**Protein content of female mouse liver after 24 weeks on a low-fat diet [1-336 of 5728]**

Livers were taken from adult female mice fed a low-fat control diet for 24 weeks at standard housing temperature (22 °C). These animals are the reference group in a study of diet- and temperature-driven fatty liver disease.

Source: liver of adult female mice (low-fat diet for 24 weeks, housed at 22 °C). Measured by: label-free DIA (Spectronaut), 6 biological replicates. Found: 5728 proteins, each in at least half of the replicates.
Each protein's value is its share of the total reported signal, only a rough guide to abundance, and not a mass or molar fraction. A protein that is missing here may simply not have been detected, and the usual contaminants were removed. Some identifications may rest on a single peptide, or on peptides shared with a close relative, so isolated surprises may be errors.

Fatty acid-binding protein, liver (Fabp1): 2.2%; Carbonic anhydrase 3 (Ca3): 1.7%; Histone H3.3C (H3-5/H3-3a): 1.2%; Argininosuccinate synthase (Ass1): 1.2%; Hydroxymethylglutaryl-CoA synthase, mitochondrial (Hmgcs2): 1.2%; Hemoglobin subunit beta-2 (Hbb-b2): 1.1%; Histone H2AX (H2ax): 1.1%; Alcohol dehydrogenase 1 (Adh1): 1.1%; Betaine--homocysteine S-methyltransferase 1 (Bhmt): 1.1%; ATP synthase F(1) complex catalytic subunit beta, mitochondrial (Atp5f1b): 0.99%; Hemoglobin subunit alpha (Hba): 0.98%; Fructose-bisphosphate aldolase B (Aldob): 0.96%; Glutathione S-transferase Mu 1 (Gstm1): 0.88%; Glutathione S-transferase A3 (Gsta3): 0.86%; Histone H2B type 1-H (H2bc9/H2bc4): 0.85%; Histone H4 (H4c1): 0.81%; Actin, aortic smooth muscle (Acta2): 0.8%; Beta-actin-like protein 2 (Actbl2): 0.76%; Aldehyde dehydrogenase, mitochondrial (Aldh2): 0.76%; Peroxiredoxin-1 (Prdx1): 0.72%; Carbamoyl-phosphate synthase [ammonia], mitochondrial (Cps1): 0.7%; Glyceraldehyde-3-phosphate dehydrogenase (Gapdh): 0.7%; 3-ketoacyl-CoA thiolase, mitochondrial (Acaa2): 0.7%; ATP synthase F(1) complex subunit alpha, mitochondrial (Atp5f1a): 0.68%; Regucalcin (Rgn): 0.67%; Sorbitol dehydrogenase (Sord): 0.6%; Elongation factor 1-alpha 1 (Eef1a1): 0.6%.
Albumin (Alb): 0.6%; Alpha-enolase (Eno1): 0.58%; Adenosylhomocysteinase (Ahcy): 0.52%; Actin, cytoplasmic 2 (Actg1): 0.5%; Electron transfer flavoprotein subunit beta (Etfb): 0.45%; 2-iminobutanoate/2-iminopropanoate deaminase (Rida): 0.43%; Carboxylesterase 1C (Ces1c): 0.41%; L-lactate dehydrogenase A chain (Ldha): 0.41%; ADP/ATP translocase 2 (Slc25a5): 0.41%; D-dopachrome decarboxylase (Ddt): 0.37%; Cytochrome b5 (Cyb5a): 0.37%; Isocitrate dehydrogenase [NADP] cytoplasmic (Idh1): 0.36%; Cytosolic 10-formyltetrahydrofolate dehydrogenase (Aldh1l1): 0.36%; Ubiquitin-ribosomal protein eS31 fusion protein (Rps27a): 0.34%; Apolipoprotein E (Apoe): 0.33%; UDP-glucuronosyltransferase 1A7 (Ugt1a7): 0.33%; Glutamate dehydrogenase 1, mitochondrial (Glud1): 0.32%; Fumarylacetoacetase (Fah): 0.31%; 60 kDa heat shock protein, mitochondrial (Hspd1): 0.3%; S-adenosylmethionine synthase isoform type-1 (Mat1a): 0.3%; Ornithine transcarbamylase, mitochondrial (Otc): 0.29%; Estradiol 17 beta-dehydrogenase 5 (Akr1c6): 0.29%; Protein disulfide-isomerase (P4hb): 0.29%; Fructose-bisphosphate aldolase C (Aldoc): 0.29%; Glutathione peroxidase 1 (Gpx1): 0.28%; Sarcosine dehydrogenase, mitochondrial (Sardh): 0.28%; Fructose-1,6-bisphosphatase 1 (Fbp1): 0.27%.
Aspartate aminotransferase, mitochondrial (Got2): 0.27%; Uricase (Uox): 0.27%; 4-hydroxyphenylpyruvate dioxygenase (Hpd): 0.27%; Arginase-1 (Arg1): 0.26%; Malate dehydrogenase, mitochondrial (Mdh2): 0.26%; Indolethylamine N-methyltransferase (Inmt): 0.26%; Pyruvate carboxylase, mitochondrial (Pc): 0.25%; Ubiquitin carboxyl-terminal hydrolase 7 (Usp7): 0.25%; Superoxide dismutase [Cu-Zn] (Sod1): 0.25%; Electron transfer flavoprotein subunit alpha, mitochondrial (Etfa): 0.25%; Membrane-associated progesterone receptor component 1 (Pgrmc1): 0.25%; Glutamine synthetase (Glul): 0.25%; Peroxisomal bifunctional enzyme (Ehhadh): 0.24%; Malate dehydrogenase, cytoplasmic (Mdh1): 0.24%; Keratin, type II cytoskeletal 8 (Krt8): 0.23%; Catalase (Cat): 0.22%; Trifunctional enzyme subunit alpha, mitochondrial (Hadha): 0.22%; Aldehyde dehydrogenase 1A1 (Aldh1a1): 0.22%; Mitochondrial amidoxime reducing component 2 (Mtarc2): 0.22%; Glycine N-methyltransferase (Gnmt): 0.21%; 14-3-3 protein sigma (Sfn): 0.21%, detected in 5 of 6; Lactoylglutathione lyase (Glo1): 0.21%; Retinol dehydrogenase 7 (Rdh7): 0.21%; Carboxylesterase 1D (Ces1d): 0.21%; Hemoglobin subunit beta-1 (Hbb-b1): 0.2%; D-beta-hydroxybutyrate dehydrogenase, mitochondrial (Bdh1): 0.2%; Methylmalonate-semialdehyde/malonate-semialdehyde dehydrogenase [acylating], mitochondrial (Aldh6a1): 0.2%.
Peroxiredoxin-6 (Prdx6): 0.2%; Cytochrome c oxidase subunit 4 isoform 1, mitochondrial (Cox4i1): 0.2%; Delta-1-pyrroline-5-carboxylate dehydrogenase, mitochondrial (Aldh4a1): 0.2%; ATP synthase peripheral stalk subunit b, mitochondrial (Atp5pb): 0.19%; Ferritin light chain 1 (Ftl1): 0.19%; 3-ketoacyl-CoA thiolase A, peroxisomal (Acaa1a): 0.19%; Microsomal glutathione S-transferase 1 (Mgst1): 0.19%; Calreticulin (Calr): 0.19%; Histone H1.4 (H1-4): 0.18%; ATP synthase peripheral stalk subunit d, mitochondrial (Atp5pd): 0.18%; Endoplasmic reticulum chaperone BiP (Hspa5): 0.18%; Argininosuccinate lyase (Asl): 0.18%; Serotransferrin (Tf): 0.18%; UDP-glucuronosyltransferase 1A1 (Ugt1a1): 0.18%; Cytochrome c oxidase subunit 2 (Mtco2): 0.18%; Sterol carrier protein 2 (Scp2): 0.18%; Urocanate hydratase (Uroc1): 0.18%; Acetyl-CoA acetyltransferase, mitochondrial (Acat1): 0.18%; Acetyl-CoA acetyltransferase, cytosolic (Acat2): 0.17%; Cytochrome P450 2E1 (Cyp2e1): 0.17%; Lysine-specific histone demethylase 1A (Kdm1a): 0.17%; Pyruvate kinase PKLR (Pklr): 0.17%; Putative protein-lysine deacylase ABHD14B (Abhd14b): 0.17%; Cytochrome P450 2D10 (Cyp2d10): 0.17%; Methanethiol oxidase (Selenbp1): 0.17%; Ornithine aminotransferase, mitochondrial (Oat): 0.17%; Peroxisomal acyl-coenzyme A oxidase 1 (Acox1): 0.17%.
Aldehyde dehydrogenase, cytosolic 1 (Aldh1a7): 0.16%; Endoplasmin (Hsp90b1): 0.16%; 11-beta-hydroxysteroid dehydrogenase 1 (Hsd11b1): 0.16%; Gamma-enolase (Eno2): 0.16%; Phosphoglycerate kinase 1 (Pgk1): 0.16%; S-formylglutathione hydrolase (Esd): 0.16%; Thiosulfate sulfurtransferase (Tst): 0.16%; Aldo-keto reductase family 1 member A1 (Akr1a1): 0.16%; Heat shock cognate 71 kDa protein (Hspa8): 0.15%; Rho GTPase-activating protein 42 (Arhgap42): 0.15%; 4-trimethylaminobutyraldehyde dehydrogenase (Aldh9a1): 0.15%; Hydroxyacyl-coenzyme A dehydrogenase, mitochondrial (Hadh): 0.15%; 3-hydroxyanthranilate 3,4-dioxygenase (Haao): 0.15%; Hydroxymethylglutaryl-CoA lyase, mitochondrial (Hmgcl): 0.15%; Transketolase (Tkt): 0.15%; Triosephosphate isomerase (Tpi1): 0.14%; Nuclear pore complex protein Nup85 (Nup85): 0.14%; Carboxylesterase 3A (Ces3a): 0.14%; Aldo-keto reductase family 1 member D1 (Akr1d1): 0.14%; E3 SUMO-protein ligase RanBP2 (Ranbp2): 0.14%; Annexin A5 (Anxa5): 0.14%; Alcohol dehydrogenase class-3 (Adh5): 0.14%; Keratin, type I cytoskeletal 18 (Krt18): 0.14%; Cytochrome P450 2C29 (Cyp2c29): 0.14%; Elongation factor 2 (Eef2): 0.14%; UTP--glucose-1-phosphate uridylyltransferase (Ugp2): 0.13%; Focal adhesion kinase 1 (Ptk2): 0.13%.
Glycogen phosphorylase, liver form (Pygl): 0.13%; Phosphoglucomutase-1 (Pgm1): 0.13%; Triple functional domain protein (Trio): 0.13%; Plakophilin-4 (Pkp4): 0.13%, detected in 4 of 6; Triokinase/FMN cyclase (Tkfc): 0.13%; 10 kDa heat shock protein, mitochondrial (Hspe1): 0.13%; Flavin-containing monooxygenase 5 (Fmo5): 0.13%; Trifunctional enzyme subunit beta, mitochondrial (Hadhb): 0.13%; Small ribosomal subunit protein eS25 (Rps25): 0.13%; Heat shock protein HSP 90-beta (Hsp90ab1): 0.12%; Glutathione S-transferase theta-1 (Gstt1): 0.12%; 2,4-dienoyl-CoA reductase [(3E)-enoyl-CoA-producing], mitochondrial (Decr1): 0.12%; Tubulin alpha-1C chain (Tuba1c): 0.12%; Histone H1.0 (H1-0): 0.12%; Protein disulfide-isomerase A3 (Pdia3): 0.12%; Long-chain specific acyl-CoA dehydrogenase, mitochondrial (Acadl): 0.12%; Synemin (Synm): 0.12%; Pterin-4-alpha-carbinolamine dehydratase 2 (Pcbd2): 0.12%; Peroxisomal multifunctional enzyme type 2 (Hsd17b4): 0.12%; Cytochrome P450 2C54 (Cyp2c54): 0.12%; Electrogenic aspartate/glutamate antiporter SLC25A13, mitochondrial (Slc25a13): 0.12%; Glycerol-3-phosphate dehydrogenase [NAD(+)], cytoplasmic (Gpd1): 0.12%; Succinate dehydrogenase [ubiquinone] iron-sulfur subunit, mitochondrial (Sdhb): 0.11%; Protein NDRG2 (Ndrg2): 0.11%; NADP-dependent malic enzyme (Me1): 0.11%; Long-chain fatty acid transport protein 2 (Slc27a2): 0.11%; Nucleoside diphosphate kinase B (Nme2): 0.11%.
Glyoxylate reductase/hydroxypyruvate reductase (Grhpr): 0.11%; Small ribosomal subunit protein eS4 (Rps4x): 0.11%; Liver carboxylesterase 1 (Ces1): 0.11%; Isocitrate dehydrogenase [NADP], mitochondrial (Idh2): 0.11%; Phenazine biosynthesis-like domain-containing protein 2 (Pbld2): 0.11%; Glutathione S-transferase P 1 (Gstp1): 0.11%; Thiol S-methyltransferase TMT1B (Tmt1b): 0.11%; Succinate dehydrogenase [ubiquinone] flavoprotein subunit, mitochondrial (Sdha): 0.11%; Parkinson disease protein 7 homolog (Park7): 0.11%; Dihydropteridine reductase (Qdpr): 0.1%; Medium-chain specific acyl-CoA dehydrogenase, mitochondrial (Acadm): 0.1%; Cytochrome b-c1 complex subunit 1, mitochondrial (Uqcrc1): 0.1%; Aconitate hydratase, mitochondrial (Aco2): 0.1%; Prohibitin 1 (Phb1): 0.1%; Alanine aminotransferase 1 (Gpt): 0.1%; Citrate synthase, mitochondrial (Cs): 0.099%; Large ribosomal subunit protein uL2 (Rpl8): 0.099%; Fatty acid synthase (Fasn): 0.099%; Serine hydroxymethyltransferase, cytosolic (Shmt1): 0.099%; [F-actin]-monooxygenase MICAL3 (Mical3): 0.098%; Large ribosomal subunit protein eL14 (Rpl14): 0.098%; GTP:AMP phosphotransferase AK3, mitochondrial (Ak3): 0.098%; Tetratricopeptide repeat protein 32 (Ttc32): 0.098%, detected in 4 of 6; Long-chain fatty acid transport protein 5 (Slc27a5): 0.098%; Small ribosomal subunit protein uS9 (Rps16): 0.097%; ATP synthase F(1) complex subunit gamma, mitochondrial (Atp5f1c): 0.097%; Small ribosomal subunit protein uS10 (Rps20): 0.097%.
Aspartate aminotransferase, cytoplasmic (Got1): 0.097%; Amine oxidase [flavin-containing] B (Maob): 0.096%; Calmodulin-1 (Calm1/Calm2/Calm3): 0.094%; Small ribosomal subunit protein uS4 (Rps9): 0.094%; Quinone oxidoreductase (Cryz): 0.094%; Maleylacetoacetate isomerase (Gstz1): 0.094%; 3-ketoacyl-CoA thiolase B, peroxisomal (Acaa1b): 0.093%; Large ribosomal subunit protein uL4 (Rpl4): 0.093%; Macrophage migration inhibitory factor (Mif): 0.093%; Cytochrome b-c1 complex subunit Rieske, mitochondrial (Uqcrfs1): 0.092%; Small ribosomal subunit protein uS13 (Rps18): 0.092%; NADH-cytochrome b5 reductase 3 (Cyb5r3): 0.09%; Fumarate hydratase, mitochondrial (Fh): 0.09%; Histone H2B type 3-B (H2bc26/H2bu2): 0.09%; Mitochondrial carnitine/acylcarnitine carrier protein (Slc25a20): 0.09%; Vimentin (Vim): 0.089%; Tetratricopeptide repeat protein 36 (Ttc36): 0.089%; Large ribosomal subunit protein uL24 (Rpl26): 0.089%; Ketohexokinase (Khk): 0.089%; Bifunctional epoxide hydrolase 2 (Ephx2): 0.089%; Large ribosomal subunit protein uL3 (Rpl3): 0.089%; UDP-glucuronosyltransferase 2B17 (Ugt2b17): 0.088%; Serine hydroxymethyltransferase, mitochondrial (Shmt2): 0.087%; Large ribosomal subunit protein uL11 (Rpl12): 0.087%; C-1-tetrahydrofolate synthase, cytoplasmic (Mthfd1): 0.086%; Cytochrome b-c1 complex subunit 2, mitochondrial (Uqcrc2): 0.085%; Cytochrome P450 2D26 (Cyp2d26): 0.085%.
Cytochrome c oxidase subunit 5A, mitochondrial (Cox5a): 0.085%; Large ribosomal subunit protein uL30 (Rpl7): 0.085%; Electron transfer flavoprotein-ubiquinone oxidoreductase, mitochondrial (Etfdh): 0.085%; Cofilin-1 (Cfl1): 0.084%; Acyl-coenzyme A thioesterase 1 (Acot1): 0.084%; Small ribosomal subunit protein uS2 (Rpsa): 0.084%; Protein PRRC2C (Prrc2c): 0.083%; Beta-enolase (Eno3): 0.083%; Succinate--CoA ligase [ADP/GDP-forming] subunit alpha, mitochondrial (Suclg1): 0.082%; Large ribosomal subunit protein eL8 (Rpl7a): 0.082%; Small ribosomal subunit protein uS7 (Rps5): 0.081%; Large ribosomal subunit protein uL15 (Rpl27a): 0.081%; Long-chain-fatty-acid--CoA ligase 5 (Acsl5): 0.081%; Medium-chain acyl-CoA ligase ACSF2, mitochondrial (Acsf2): 0.081%; Glycogen phosphorylase, muscle form (Pygm): 0.08%; Small ribosomal subunit protein uS17 (Rps11): 0.08%; Phenylalanine-4-hydroxylase (Pah): 0.08%; Sulfite oxidase, mitochondrial (Suox): 0.079%; Acyl-coenzyme A synthetase ACSM1, mitochondrial (Acsm1): 0.079%; Large ribosomal subunit protein eL15 (Rpl15): 0.079%; Protein NipSnap homolog 1 (Nipsnap1): 0.079%; Epoxide hydrolase 1 (Ephx1): 0.079%; Cytochrome P450 3A11 (Cyp3a11): 0.078%; Homogentisate 1,2-dioxygenase (Hgd): 0.077%; ATP-citrate synthase (Acly): 0.077%; Adenosine kinase (Adk): 0.077%; Long-chain-fatty-acid--CoA ligase 1 (Acsl1): 0.077%.
NADPH--cytochrome P450 reductase (Por): 0.077%; Glycerol-3-phosphate dehydrogenase 1-like protein (Gpd1l): 0.076%; Cystathionine gamma-lyase (Cth): 0.076%; Mitochondrial pyruvate carrier 1 (Mpc1): 0.076%; Small ribosomal subunit protein uS12 (Rps23): 0.076%; N(G),N(G)-dimethylarginine dimethylaminohydrolase 1 (Ddah1): 0.076%; Aldehyde dehydrogenase X, mitochondrial (Aldh1b1): 0.074%; Actin, cytoplasmic 1 (Actb): 0.074%; SEC14-like protein 2 (Sec14l2): 0.074%; Pterin-4-alpha-carbinolamine dehydratase (Pcbd1): 0.074%; Carbonyl reductase [NADPH] 1 (Cbr1): 0.073%; Nucleobindin-2 (Nucb2): 0.073%; Large ribosomal subunit protein eL18 (Rpl18): 0.073%; 1-phosphatidylinositol 4,5-bisphosphate phosphodiesterase gamma-2 (Plcg2): 0.073%; Cytochrome b-c1 complex subunit 6, mitochondrial (Uqcrh): 0.072%; Uncharacterized protein KIAA2013 (Kiaa2013): 0.072%; Peptidyl-prolyl cis-trans isomerase B (Ppib): 0.072%; Large ribosomal subunit protein uL29 (Rpl35): 0.072%; Protein-glutamine gamma-glutamyltransferase 2 (Tgm2): 0.071%; Thioredoxin (Txn): 0.071%; Microsomal triglyceride transfer protein large subunit (Mttp): 0.071%; Small ribosomal subunit protein uS5 (Rps2): 0.071%; Stress-70 protein, mitochondrial (Hspa9): 0.07%; Very long-chain specific acyl-CoA dehydrogenase, mitochondrial (Acadvl): 0.07%; Glutathione S-transferase A2 (Gsta2): 0.069%; 116 kDa U5 small nuclear ribonucleoprotein component (Eftud2): 0.069%; Dehydrogenase/reductase SDR family member 1 (Dhrs1): 0.069%.
Large ribosomal subunit protein eL6 (Rpl6): 0.069%; Tubulin beta-4B chain (Tubb4b): 0.069%; Apolipoprotein A-I (Apoa1): 0.068%; Enoyl-CoA hydratase, mitochondrial (Echs1): 0.068%; Histone H1.2 (H1-2): 0.068%; Large ribosomal subunit protein eL28 (Rpl28): 0.068%; Dimethylglycine dehydrogenase, mitochondrial (Dmgdh): 0.068%; Large ribosomal subunit protein uL13 (Rpl13a): 0.068%; Adenosine 5'-monophosphoramidase HINT2 (Hint2): 0.067%; Peroxiredoxin-5, mitochondrial (Prdx5): 0.067%; Transthyretin (Ttr): 0.067%; Adenylate kinase 2, mitochondrial (Ak2): 0.067%; Serine hydrolase BPHL (Bphl): 0.067%; Succinate--CoA ligase [ADP-forming] subunit beta, mitochondrial (Sucla2): 0.067%; Cytochrome P450 2C40 (Cyp2c40): 0.066%; L-gulonolactone oxidase (Gulo): 0.066%; Small ribosomal subunit protein eS1 (Rps3a): 0.066%; Ferritin heavy chain (Fth1): 0.066%; Large ribosomal subunit protein uL1 (Rpl10a): 0.065%; Large ribosomal subunit protein eL27 (Rpl27): 0.065%; Prohibitin-2 (Phb2): 0.065%; Probable imidazolonepropionase (Amdhd1): 0.064%; 2-aminomuconic semialdehyde dehydrogenase (Aldh8a1): 0.064%; Short-chain specific acyl-CoA dehydrogenase, mitochondrial (Acads): 0.064%; Alpha-aminoadipic semialdehyde synthase, mitochondrial (Aass): 0.064%; Large ribosomal subunit protein eL13 (Rpl13): 0.064%; Cytosol aminopeptidase (Lap3): 0.063%.
ATP synthase F(1) complex subunit epsilon, mitochondrial (Atp5f1e): 0.063%; Cytochrome c oxidase subunit 6C (Cox6c): 0.063%; Receptor expression-enhancing protein 6 (Reep6): 0.062%; 2-hydroxyacyl-CoA lyase 1 (Hacl1): 0.062%; Aspartate dehydrogenase domain-containing protein (Aspdh): 0.062%; Histidine ammonia-lyase (Hal): 0.061%; Alpha-1-antitrypsin 1-3 (Serpina1c): 0.061%; Exosome RNA helicase MTR4 (Mtrex): 0.061%; Transitional endoplasmic reticulum ATPase (Vcp): 0.061%; Protein disulfide-isomerase A4 (Pdia4): 0.061%; Alanine--glyoxylate aminotransferase (Agxt): 0.06%; Keratin, type I cytoskeletal 19 (Krt19): 0.06%; Histone H1.3 (H1-3): 0.06%; Small ribosomal subunit protein uS15 (Rps13): 0.059%; Unconventional myosin-Vb (Myo5b): 0.059%; Collagen alpha-2(I) chain (Col1a2): 0.059%; 17-beta-hydroxysteroid dehydrogenase 13 (Hsd17b13): 0.059%; Dolichyl-diphosphooligosaccharide--protein glycosyltransferase subunit 1 (Rpn1): 0.059%; Low-density lipoprotein receptor-related protein 1B (Lrp1b): 0.059%; Aldehyde dehydrogenase family 3 member A2 (Aldh3a2): 0.059%; Eukaryotic initiation factor 4A-I (Eif4a1): 0.058%; Glucose-6-phosphate isomerase (Gpi): 0.058%; Cytoplasmic aconitate hydratase (Aco1): 0.058%; Glutaryl-CoA dehydrogenase, mitochondrial (Gcdh): 0.058%; Flavin reductase (NADPH) (Blvrb): 0.058%; Small ribosomal subunit protein uS3 (Rps3): 0.057%; Glycine N-acyltransferase-like protein (Gm4952): 0.056%.
Myotubularin-related protein 10 (Mtmr10): 0.056%; Mitochondrial-processing peptidase subunit beta (Pmpcb): 0.056%; 4-aminobutyrate aminotransferase, mitochondrial (Abat): 0.056%; ADP/ATP translocase 1 (Slc25a4): 0.056%; Flavin-containing monooxygenase 1 (Fmo1): 0.055%; Peroxisomal trans-2-enoyl-CoA reductase (Pecr): 0.055%; ATP-binding cassette sub-family D member 3 (Abcd3): 0.055%; Transaldolase (Taldo1): 0.055%; Hemopexin (Hpx): 0.055%; 1,4-alpha-glucan-branching enzyme (Gbe1): 0.055%; Dihydrolipoyllysine-residue acetyltransferase component of pyruvate dehydrogenase complex, mitochondrial (Dlat): 0.055%; 3-hydroxyacyl-CoA dehydrogenase type-2 (Hsd17b10): 0.054%.

Hepatocyte enzymes dominate the upper ranks, including urea-cycle enzymes (Ass1, Cps1), methionine-cycle enzymes (Bhmt, Ahcy, Mat1a) and fructose-metabolising aldolase B. Haemoglobin chains rank highly because liver tissue holds blood.